## Polyadenylate-binding protein (PABPC1), Chlorocebus sabaeus [A0A0D9RHW7]

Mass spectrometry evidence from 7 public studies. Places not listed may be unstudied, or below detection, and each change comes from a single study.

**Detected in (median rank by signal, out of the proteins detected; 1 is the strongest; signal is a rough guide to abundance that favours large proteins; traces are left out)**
COS-7 cells — no. 180 of 7900 (1 study)
Vero E6 cells (Chlorocebus sabaeus with Severe acute respiratory syndrome coronavirus 2) — no. 150 of 2900 (6 studies, 80 to 2400)
Vero E6 cells — no. 1300 of 5100 (2 studies, 130 to 2500)